Title: Arabidopsis thaliana At1g62000 UPF0540 protein At1g62000 [Q39168]

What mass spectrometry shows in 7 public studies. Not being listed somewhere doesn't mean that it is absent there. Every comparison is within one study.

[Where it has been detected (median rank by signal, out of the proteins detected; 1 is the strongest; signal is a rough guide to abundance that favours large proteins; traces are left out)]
- dry seed — no. 740 of 2800 (1 study)
- seed — no. 1500 of 4600 (2 studies, 270 to 2800)

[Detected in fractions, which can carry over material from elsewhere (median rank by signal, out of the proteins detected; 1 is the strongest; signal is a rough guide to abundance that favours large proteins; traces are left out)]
- seed, polysomes — no. 1100 of 5300 (1 study)
- seed, monosomes — no. 1600 of 6300 (1 study)

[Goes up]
- seeds of Arabidopsis thaliana Col-0 | 72 h vs 48 h after imbibition | 8.5× (n=3)
- seeds of Arabidopsis thaliana accession Cvi-0 vs seeds of Arabidopsis thaliana accession Col-0 | Cvi-0 vs Col-0, imbibed seeds, polysomal fraction | 28× (n=3)

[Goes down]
- seeds of Arabidopsis thaliana accession Col-0 | imbibed (48 h) vs freshly harvested seeds, polysomal fraction | 11× (n=3)

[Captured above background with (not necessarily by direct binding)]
- streptavidin pull-downs from 10-day-old Arabidopsis thaliana seedlings | PININ-TurboID vs TurboID-YFP control | quantified only in PININ-TurboID (n=3)
- biotin-labelled streptavidin pull-downs from transgenic Arabidopsis thaliana seedlings expressing nuclear TurboID-YFP | histone H2B-TurboID pull-down vs nuclear TurboID-YFP control | 2.8× (n=3)
- streptavidin pull-downs from biotin-treated Arabidopsis thaliana seedlings expressing TurboID fusions | ACINUS ΔRSB-TurboID pull-down vs YFP-TurboID control | quantified only in ACINUS ΔRSB-TD (n=3)
- streptavidin pull-downs from biotin-treated Arabidopsis thaliana seedlings expressing TurboID fusions | RSB-TurboID pull-down vs YFP-TurboID control | quantified only in RSB-TD (n=3)